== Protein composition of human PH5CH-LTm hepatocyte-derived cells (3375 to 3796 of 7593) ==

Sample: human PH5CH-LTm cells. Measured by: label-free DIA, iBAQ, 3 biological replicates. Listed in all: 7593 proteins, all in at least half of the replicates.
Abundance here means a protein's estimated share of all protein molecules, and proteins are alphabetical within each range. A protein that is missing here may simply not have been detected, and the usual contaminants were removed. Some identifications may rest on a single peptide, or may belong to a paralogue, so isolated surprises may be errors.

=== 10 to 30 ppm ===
Gene,Protein
ABHD10,"Palmitoyl-protein thioesterase ABHD10, mitochondrial"
ACAA1,"3-ketoacyl-CoA thiolase, peroxisomal"
AMFR,E3 ubiquitin-protein ligase AMFR
C3,Complement C3
CCDC43,Coiled-coil domain-containing protein 43
CCDC59,Thyroid transcription factor 1-associated protein 26
CHAMP1,Chromosome alignment-maintaining phosphoprotein 1
CIAO2A,Cytosolic iron-sulfur assembly component 2A
CLCC1,Chloride channel CLIC-like protein 1
CLEC3B,Tetranectin
CLP1,Polyribonucleotide 5'-hydroxyl-kinase Clp1
CPSF4,Cleavage and polyadenylation specificity factor subunit 4
CPT2,"Carnitine O-palmitoyltransferase 2, mitochondrial"
DCAF7,DDB1- and CUL4-associated factor 7
DCTN6,Dynactin subunit 6
DDX51,ATP-dependent RNA helicase DDX51
DNAJC13,DnaJ homolog subfamily C member 13
DNAJC19,Mitochondrial import inner membrane translocase subunit TIM14
DOCK7,Dedicator of cytokinesis protein 7
FAM177A1,Protein FAM177A1
FAR1,Fatty acyl-CoA reductase 1
FECH,"Ferrochelatase, mitochondrial"
FNTA,Protein farnesyltransferase/geranylgeranyltransferase type-1 subunit alpha
GNAQ,Guanine nucleotide-binding protein G(q) subunit alpha
GPATCH11,G patch domain-containing protein 11
HAX1,HCLS1-associated protein X-1
IFT81,Intraflagellar transport protein 81 homolog
LUM,Lumican
METTL14,N(6)-adenosine-methyltransferase non-catalytic subunit METTL14
MYO18A,Unconventional myosin-XVIIIa
NEMP1,Nuclear envelope integral membrane protein 1
NOA1,Nitric oxide-associated protein 1
PARN,Poly(A)-specific ribonuclease PARN
PAXBP1,PAX3- and PAX7-binding protein 1
PPHLN1,Periphilin-1
PTPN12,Tyrosine-protein phosphatase non-receptor type 12
RABGAP1,Rab GTPase-activating protein 1
RANBP9,Ran-binding protein 9
RHOB,Rho-related GTP-binding protein RhoB
ROCK1,Rho-associated protein kinase 1
RPRD2,Regulation of nuclear pre-mRNA domain-containing protein 2
SLC39A7,Zinc transporter SLC39A7
SPECC1,Cytospin-B
SRPK2,SRSF protein kinase 2
SVBP,Small vasohibin-binding protein
SYNPO,Synaptopodin
TBC1D9B,TBC1 domain family member 9B
THG1L,Probable tRNA(His) guanylyltransferase
THOC2,THO complex subunit 2
TLE1,Transducin-like enhancer protein 1
TMEM209,Transmembrane protein 209
TRIM56,E3 ubiquitin-protein ligase TRIM56
TUBGCP3,Gamma-tubulin complex component 3
UBE2L6,Ubiquitin/ISG15-conjugating enzyme E2 L6
USP48,Ubiquitin carboxyl-terminal hydrolase 48
VPS36,Vacuolar protein-sorting-associated protein 36
ZNF598,E3 ubiquitin-protein ligase ZNF598

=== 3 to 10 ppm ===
Gene name,Protein
AAGAB,Alpha- and gamma-adaptin-binding protein p34
AAK1,AP2-associated protein kinase 1
AARS2,"Alanine--tRNA ligase, mitochondrial"
ACSL1,Long-chain-fatty-acid--CoA ligase 1
AGFG2,Arf-GAP domain and FG repeat-containing protein 2
AGL,Glycogen debranching enzyme
AIFM2,Ferroptosis suppressor protein 1
AIRIM,AFG2-interacting ribosome maturation factor
AKAP8L,A-kinase anchor protein 8-like
AMDHD2,N-acetylglucosamine-6-phosphate deacetylase
AMOTL2,Angiomotin-like protein 2
ANK1,Ankyrin-1
ANXA13,Annexin A13
ARIH1,E3 ubiquitin-protein ligase ARIH1
ARL15,ADP-ribosylation factor-like protein 15
ARL6IP6,ADP-ribosylation factor-like protein 6-interacting protein 6
ARMC8,Armadillo repeat-containing protein 8
ARRB2,Beta-arrestin-2
ASAP1,"Arf-GAP with SH3 domain, ANK repeat and PH domain-containing protein 1"
ATF1,Cyclic AMP-dependent transcription factor ATF-1
ATG4B,Cysteine protease ATG4B
ATG7,Ubiquitin-like modifier-activating enzyme ATG7
ATXN2,Ataxin-2
ATXN3,Ataxin-3
AUH,"Methylglutaconyl-CoA hydratase, mitochondrial"
BCL2L13,Bcl-2-like protein 13
BLOC1S2,Biogenesis of lysosome-related organelles complex 1 subunit 2
BMS1,Ribosome biogenesis protein BMS1 homolog
BORCS7,BLOC-1-related complex subunit 7
BRCC3,Lys-63-specific deubiquitinase BRCC36
BRD3,Bromodomain-containing protein 3
BRMS1,Breast cancer metastasis-suppressor 1
BST2,Bone marrow stromal antigen 2
C11orf54,Ester hydrolase C11orf54
C5orf24,UPF0461 protein C5orf24
C8orf82,UPF0598 protein C8orf82
CANT1,Soluble calcium-activated nucleotidase 1
CBL,E3 ubiquitin-protein ligase CBL
CBR4,3-oxoacyl-[acyl-carrier-protein] reductase
CBX8,Chromobox protein homolog 8
CCDC137,Coiled-coil domain-containing protein 137
CCDC85C,Coiled-coil domain-containing protein 85C
CCDC9,Coiled-coil domain-containing protein 9
CCND1,G1/S-specific cyclin-D1
CD151,CD151 antigen
CD320,CD320 antigen
CD81,CD81 antigen
CDC23,Cell division cycle protein 23 homolog
CDC26,Anaphase-promoting complex subunit CDC26
CDC6,Cell division control protein 6 homolog
CEBPB,CCAAT/enhancer-binding protein beta
CEBPZ,CCAAT/enhancer-binding protein zeta
CEP41,Centrosomal protein of 41 kDa
CHCHD6,MICOS complex subunit MIC25
CHD8,Chromodomain-helicase-DNA-binding protein 8
CHST14,Carbohydrate sulfotransferase 14
CIP2A,Protein CIP2A
CMAS,N-acylneuraminate cytidylyltransferase
COG4,Conserved oligomeric Golgi complex subunit 4
CPSF2,Cleavage and polyadenylation specificity factor subunit 2
CPT1A,"Carnitine O-palmitoyltransferase 1, liver isoform"
CRABP2,Cellular retinoic acid-binding protein 2
CSTF2T,Cleavage stimulation factor subunit 2 tau variant
CUL5,Cullin-5
CYTH3,Cytohesin-3
DAGLB,Diacylglycerol lipase-beta
DBT,"Lipoamide acyltransferase component of branched-chain alpha-keto acid dehydrogenase complex, mitochondrial"
DDX20,Probable ATP-dependent RNA helicase DDX20
DENND10,DENN domain-containing protein 10
DHRS7,Dehydrogenase/reductase SDR family member 7
DHX29,ATP-dependent RNA helicase DHX29
DHX33,ATP-dependent RNA helicase DHX33
DHX37,Probable ATP-dependent RNA helicase DHX37
DIP2B,Disco-interacting protein 2 homolog B
DIS3L2,DIS3-like exonuclease 2
DNAJB2,DnaJ homolog subfamily B member 2
DNPH1,5-hydroxymethyl-dUMP N-hydrolase
DNTTIP1,Deoxynucleotidyltransferase terminal-interacting protein 1
DOCK9,Dedicator of cytokinesis protein 9
DPH2,2-(3-amino-3-carboxypropyl)histidine synthase subunit 2
DSN1,Kinetochore-associated protein DSN1 homolog
DST,Dystonin
DTL,Denticleless protein homolog
ECD,Protein ecdysoneless homolog
ECT2,Protein ECT2
EED,Polycomb protein EED
EGLN1,Egl nine homolog 1
EIF2D,Eukaryotic translation initiation factor 2D
ELOVL5,Very long chain fatty acid elongase 5
ELP4,Elongator complex protein 4
EPS8,Epidermal growth factor receptor kinase substrate 8
ERAP2,Endoplasmic reticulum aminopeptidase 2
ETFDH,"Electron transfer flavoprotein-ubiquinone oxidoreductase, mitochondrial"
EVA1A,Protein eva-1 homolog A
EXOC1,Exocyst complex component 1
EXOC2,Exocyst complex component 2
FAM133B,Protein FAM133B
FASTKD5,"FAST kinase domain-containing protein 5, mitochondrial"
FBLN1,Fibulin-1
FBXO22,F-box only protein 22
FBXO7,F-box only protein 7
FDFT1,Squalene synthase
FDX1,"Adrenodoxin, mitochondrial"
FGD4,"FYVE, RhoGEF and PH domain-containing protein 4"
FGF2,Fibroblast growth factor 2
FHIP2A,FHF complex subunit HOOK interacting protein 2A
FHOD1,FH1/FH2 domain-containing protein 1
FKBP15,FK506-binding protein 15
FMR1,Fragile X messenger ribonucleoprotein 1
FNBP4,Formin-binding protein 4
FTSJ1,tRNA (cytidine(32)/guanosine(34)-2'-O)-methyltransferase
GAK,Cyclin-G-associated kinase
GALNT10,Polypeptide N-acetylgalactosaminyltransferase 10
GAP43,Neuromodulin
GBP1,Guanylate-binding protein 1
GEMIN4,Gem-associated protein 4
GFRA1,GDNF family receptor alpha-1
GIT1,ARF GTPase-activating protein GIT1
GJA1,Gap junction alpha-1 protein
GLYR1,Cytokine-like nuclear factor N-PAC
GOLPH3L,Golgi phosphoprotein 3-like
GPSM1,G-protein-signaling modulator 1
GPX1,Glutathione peroxidase 1
GRK2,Beta-adrenergic receptor kinase 1
GSK3A,Glycogen synthase kinase-3 alpha
GTF2E1,General transcription factor IIE subunit 1
GTF2H2,General transcription factor IIH subunit 2
GTF3C2,General transcription factor 3C polypeptide 2
GTPBP1,GTP-binding protein 1
GTPBP8,GTP-binding protein 8
GYS1,"Glycogen [starch] synthase, muscle"
HACL1,2-hydroxyacyl-CoA lyase 1
HAUS8,HAUS augmin-like complex subunit 8
HECTD3,E3 ubiquitin-protein ligase HECTD3
HIP1,Huntingtin-interacting protein 1
HLTF,Helicase-like transcription factor
HMCES,Abasic site processing protein HMCES
HMMR,Hyaluronan mediated motility receptor
HNRNPLL,Heterogeneous nuclear ribonucleoprotein L-like
HOMER3,Homer protein homolog 3
IFI16,Gamma-interferon-inducible protein 16
IFT74,Intraflagellar transport protein 74 homolog
INTS11,Integrator complex subunit 11
INTS13,Integrator complex subunit 13
IRF2BP1,Interferon regulatory factor 2-binding protein 1
ISOC2,Isochorismatase domain-containing protein 2
ITM2C,Integral membrane protein 2C
IVNS1ABP,Influenza virus NS1A-binding protein
JUND,Transcription factor JunD
JUP,Junction plakoglobin
KDM3B,Lysine-specific demethylase 3B
KIAA0930,Uncharacterized protein KIAA0930
KIF23,Kinesin-like protein KIF23
KIF3A,Kinesin-like protein KIF3A
KIN,DNA/RNA-binding protein KIN17
KMT2E,Inactive histone-lysine N-methyltransferase 2E
L1CAM,Neural cell adhesion molecule L1
LAGE3,EKC/KEOPS complex subunit LAGE3
LARS2,"Leucine--tRNA ligase, mitochondrial"
LEMD3,Inner nuclear membrane protein Man1
LGALSL,Galectin-related protein
LMAN2L,VIP36-like protein
LMF2,Lipase maturation factor 2
LPCAT2,Lysophosphatidylcholine acyltransferase 2
LRRC58,Leucine-rich repeat-containing protein 58
LYRM7,Complex III assembly factor LYRM7
LYSMD2,LysM and putative peptidoglycan-binding domain-containing protein 2
MACF1,"Microtubule-actin cross-linking factor 1, isoforms 1/2/3/4/5"
MALT1,Mucosa-associated lymphoid tissue lymphoma translocation protein 1
MAP2K6,Dual specificity mitogen-activated protein kinase kinase 6
MAP2K7,Dual specificity mitogen-activated protein kinase kinase 7
MAP3K20,Mitogen-activated protein kinase kinase kinase 20
MAPK9,Mitogen-activated protein kinase 9
MAPRE3,Microtubule-associated protein RP/EB family member 3
MCAT,"Malonyl-CoA-acyl carrier protein transacylase, mitochondrial"
MCCC1,"Methylcrotonoyl-CoA carboxylase subunit alpha, mitochondrial"
MEAK7,MTOR-associated protein MEAK7
MECP2,Methyl-CpG-binding protein 2
MED4,Mediator of RNA polymerase II transcription subunit 4
METTL13,eEF1A lysine and N-terminal methyltransferase
METTL16,RNA N(6)-adenosine-methyltransferase METTL16
METTL26,Methyltransferase-like 26
MFN2,Mitofusin-2
MIA3,Transport and Golgi organization protein 1 homolog
MISP,Mitotic interactor and substrate of PLK1
MLKL,Mixed lineage kinase domain-like protein
MMS19,MMS19 nucleotide excision repair protein homolog
MMTAG2,Multiple myeloma tumor-associated protein 2
MNAT1,CDK-activating kinase assembly factor MAT1
MPHOSPH8,M-phase phosphoprotein 8
MRPL27,Large ribosomal subunit protein bL27m
MRPL30,Large ribosomal subunit protein uL30m
MRPL55,Large ribosomal subunit protein mL55
MSI2,RNA-binding protein Musashi homolog 2
MT-ATP6,ATP synthase F(0) complex subunit a
MTARC2,Mitochondrial amidoxime reducing component 2
MTCL2,Microtubule cross-linking factor 2
MTIF2,"Translation initiation factor IF-2, mitochondrial"
MVK,Mevalonate kinase
MYO1D,Unconventional myosin-Id
NCDN,Neurochondrin
NCK2,Cytoplasmic protein NCK2
NCS1,Neuronal calcium sensor 1
NEDD4,E3 ubiquitin-protein ligase NEDD4
NF2,Merlin
NME4,"Nucleoside diphosphate kinase, mitochondrial"
NMRAL1,NmrA-like family domain-containing protein 1
NOC4L,Nucleolar complex protein 4 homolog
NOL11,Nucleolar protein 11
NOPCHAP1,NOP protein chaperone 1
NSL1,Kinetochore-associated protein NSL1 homolog
NSRP1,Nuclear speckle splicing regulatory protein 1
NT5E,5'-nucleotidase
NUB1,NEDD8 ultimate buster 1
NUDT9,"ADP-ribose pyrophosphatase, mitochondrial"
NUMBL,Numb-like protein
NUP160,Nuclear pore complex protein Nup160
NUP42,Nucleoporin NUP42
OAS3,2'-5'-oligoadenylate synthase 3
OPTN,Optineurin
ORC2,Origin recognition complex subunit 2
OSBPL8,Oxysterol-binding protein-related protein 8
PACS1,Phosphofurin acidic cluster sorting protein 1
PCCB,"Propionyl-CoA carboxylase beta chain, mitochondrial"
PCID2,PCI domain-containing protein 2
PDCD4,Programmed cell death protein 4
PDLIM2,PDZ and LIM domain protein 2
PDRG1,p53 and DNA damage-regulated protein 1
PEX19,Peroxisomal biogenesis factor 19
PHPT1,14 kDa phosphohistidine phosphatase
PIGT,GPI-anchor transamidase component PIGT
PINX1,PIN2/TERF1-interacting telomerase inhibitor 1
PKP4,Plakophilin-4
PLA2G15,Lysosomal phospholipase A and acyltransferase
PLEKHF2,Pleckstrin homology domain-containing family F member 2
PLXNB2,Plexin-B2
PNMA2,Paraneoplastic antigen Ma2
POLR1B,DNA-directed RNA polymerase I subunit RPA2
POP4,Ribonuclease P protein subunit p29
PPIG,Peptidyl-prolyl cis-trans isomerase G
PPM1H,Protein phosphatase 1H
PPP1R10,Serine/threonine-protein phosphatase 1 regulatory subunit 10
PPP4R2,Serine/threonine-protein phosphatase 4 regulatory subunit 2
PPP4R3B,Serine/threonine-protein phosphatase 4 regulatory subunit 3B
PRKCI,Protein kinase C iota type
PSMG4,Proteasome assembly chaperone 4
PTAR1,Protein prenyltransferase alpha subunit repeat-containing protein 1
PTPN14,Tyrosine-protein phosphatase non-receptor type 14
PUS1,Pseudouridylate synthase 1 homolog
RAB11FIP1,Rab11 family-interacting protein 1
RABEP1,Rab GTPase-binding effector protein 1
RAD51AP1,RAD51-associated protein 1
RAF1,RAF proto-oncogene serine/threonine-protein kinase
RBM12B,RNA-binding protein 12B
RBM19,Probable RNA-binding protein 19
RBM5,RNA-binding protein 5
RCOR3,REST corepressor 3
RDH13,Retinol dehydrogenase 13
RDH14,Retinol dehydrogenase 14
RFWD3,E3 ubiquitin-protein ligase RFWD3
RFX1,MHC class II regulatory factor RFX1
RIPK1,Receptor-interacting serine/threonine-protein kinase 1
RIPOR1,Rho family-interacting cell polarization regulator 1
RNF25,E3 ubiquitin-protein ligase RNF25
ROBO1,Roundabout homolog 1
RPL26L1,Ribosomal protein uL24-like
RPUSD2,Pseudouridylate synthase RPUSD2
RRAGB,Ras-related GTP-binding protein B
RRP7A,Ribosomal RNA-processing protein 7 homolog A
RTN4IP1,"NAD(P)H oxidoreductase RTN4IP1, mitochondrial"
SCAF8,SR-related and CTD-associated factor 8
SCARB1,Scavenger receptor class B member 1
SCD5,Stearoyl-CoA desaturase 5
SCYL2,SCY1-like protein 2
SDAD1,Protein SDA1 homolog
SDE2,Splicing regulator SDE2
SELENOI,Ethanolaminephosphotransferase 1
SEPTIN6,Septin-6
SETD3,Actin-histidine N-methyltransferase
SGTB,Small glutamine-rich tetratricopeptide repeat-containing protein beta
SH2D4A,SH2 domain-containing protein 4A
SIRPA,Tyrosine-protein phosphatase non-receptor type substrate 1
SLBP,Histone RNA hairpin-binding protein
SLC30A7,Zinc transporter 7
SLC35E1,Solute carrier family 35 member E1
SLC38A2,Sodium-coupled neutral amino acid symporter 2
SMARCD2,SWI/SNF-related matrix-associated actin-dependent regulator of chromatin subfamily D member 2
SMG5,Nonsense-mediated mRNA decay factor SMG5
SMYD3,Histone-lysine N-methyltransferase SMYD3
SMYD4,Protein-lysine N-methyltransferase SMYD4
SNX15,Sorting nexin-15
SNX8,Sorting nexin-8
SORBS3,Vinexin
SRR,Serine racemase
SSH3,Protein phosphatase Slingshot homolog 3
STARD7,"StAR-related lipid transfer protein 7, mitochondrial"
STEEP1,STING ER exit protein
STK10,Serine/threonine-protein kinase 10
STXBP1,Syntaxin-binding protein 1
SYF2,Pre-mRNA-splicing factor SYF2
TAF7,Transcription initiation factor TFIID subunit 7
TBK1,Serine/threonine-protein kinase TBK1
TEAD1,Transcriptional enhancer factor TEF-1
TGFB2,Transforming growth factor beta-2 proprotein
THAP11,THAP domain-containing protein 11
TJAP1,Tight junction-associated protein 1
TMA16,Translation machinery-associated protein 16
TMED8,Protein TMED8
TMEM115,Transmembrane protein 115
TMEM126A,Transmembrane protein 126A
TMEM41B,Transmembrane protein 41B
TMEM50A,Transmembrane protein 50A
TMX3,Protein disulfide-isomerase TMX3
TOM1,Target of Myb1 membrane trafficking protein
TOP2B,DNA topoisomerase 2-beta
TP53BP2,Apoptosis-stimulating of p53 protein 2
TRAPPC11,Trafficking protein particle complex subunit 11
TRIM26,Tripartite motif-containing protein 26
TRIM32,E3 ubiquitin-protein ligase TRIM32
TSEN15,tRNA-splicing endonuclease subunit Sen15
TSPAN14,Tetraspanin-14
TSPYL1,Testis-specific Y-encoded-like protein 1
TTI2,TELO2-interacting protein 2
TUFT1,Tuftelin
UBAP1,Ubiquitin-associated protein 1
UBE2E1,Ubiquitin-conjugating enzyme E2 E1
UBE2Q1,Ubiquitin-conjugating enzyme E2 Q1
UBE3C,Ubiquitin-protein ligase E3C
UBE4B,Ubiquitin conjugation factor E4 B
UBIAD1,UbiA prenyltransferase domain-containing protein 1
UBQLN2,Ubiquilin-2
UBQLN4,Ubiquilin-4
UFSP2,Ufm1-specific protease 2
UGGT2,UDP-glucose:glycoprotein glucosyltransferase 2
UQCC3,Ubiquinol-cytochrome-c reductase complex assembly factor 3
URI1,Unconventional prefoldin RPB5 interactor 1
USE1,Vesicle transport protein USE1
USP11,Ubiquitin carboxyl-terminal hydrolase 11
USP47,Ubiquitin carboxyl-terminal hydrolase 47
UTP11,Probable U3 small nucleolar RNA-associated protein 11
UTP15,U3 small nucleolar RNA-associated protein 15 homolog
UTP20,Small subunit processome component 20 homolog
UTP4,U3 small nucleolar RNA-associated protein 4 homolog
VKORC1,Vitamin K epoxide reductase complex subunit 1
VKORC1L1,Vitamin K epoxide reductase complex subunit 1-like protein 1
VMA12,Vacuolar ATPase assembly protein VMA12
VPS16,Vacuolar protein sorting-associated protein 16 homolog
VPS37C,Vacuolar protein sorting-associated protein 37C
VPS45,Vacuolar protein sorting-associated protein 45
VWA8,von Willebrand factor A domain-containing protein 8
WAC,WW domain-containing adapter protein with coiled-coil
WARS2,"Tryptophan--tRNA ligase, mitochondrial"
WASHC2A,WASH complex subunit 2A
WBP4,WW domain-binding protein 4
WDR4,tRNA (guanine-N(7)-)-methyltransferase non-catalytic subunit WDR4
WDR43,WD repeat-containing protein 43
WDR46,WD repeat-containing protein 46
WIPI2,WD repeat domain phosphoinositide-interacting protein 2
YEATS4,YEATS domain-containing protein 4
YIPF3,Protein YIPF3
YJU2,Splicing factor YJU2
YTHDC1,YTH domain-containing protein 1
ZCCHC10,Zinc finger CCHC domain-containing protein 10
ZHX2,Zinc fingers and homeoboxes protein 2
ZMAT2,Zinc finger matrin-type protein 2